Title: Whamm, WASP homolog-associated protein with actin, membranes and microtubules in Mus musculus

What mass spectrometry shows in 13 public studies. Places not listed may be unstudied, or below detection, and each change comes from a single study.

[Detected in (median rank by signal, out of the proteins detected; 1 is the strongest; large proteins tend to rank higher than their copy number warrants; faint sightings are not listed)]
- late 1-cell embryo — no. 2100 of 5200 (2 studies, 1700 to 2400)
- late 2-cell embryo — no. 2100 of 5200 (2 studies, 1700 to 2400)
- MII oocytes — no. 2500 of 5200 (2 studies, 2000 to 2900)
- IMG microglial cells — no. 4300 of 8300 (1 study)
- embryonic fibroblasts — no. 5600 of 9000 (1 study)
- liver — no. 5800 of 8600 (3 studies, 4900 to 6700)

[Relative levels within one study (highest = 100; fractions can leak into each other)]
- late 1-cell embryo 100, late 2-cell embryo 98, 4-cell embryo 83, MII oocytes 83, down to 8-cell embryo 50

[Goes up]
- decellularized extracellular matrix of colon from mice | DSS colitis day 10 vs healthy | 1.8x (n=5)
- conditioned medium from ex vivo cultured perigonadal adipose tissue of adult male C57BL/6J mice | overfeeding-induced obesity vs ad libitum obesity | 2x (n=5)

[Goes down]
- mouse oocytes and preimplantation embryos | 8-cell embryo vs 4-cell embryo | 1.7x (n=3)
- splenic CD23+ B cells from mice, purified and stimulated in vitro | TLR9 ligand added vs none, in Rock1 knockout B cells stimulated with anti-IgM and anti-CD40 | 1.4x (n=4)
- primary hepatocytes isolated from mouse liver, cultured | Lrrc58 siRNA A vs scramble siRNA | 1.4x (n=5)
- primary hepatocytes isolated from mouse liver, cultured | Lrrc58 siRNA B vs scramble siRNA | 1.4x (n=5)
- liver of mice | CDAHFD vs regular chow | 1.6x (n=6)

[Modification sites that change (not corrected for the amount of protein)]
- S787 phosphorylation (Q571B6): Erk1-knockout, Erk2-null mouse embryonic stem cells expressing analogue-sensitive Erk2 Q103A and inducible cRAF-ErT2 | 4OHT induction of cRAF-ErT2 (2 h) vs non-induced, both with DMSO | 1.5x higher (n=3)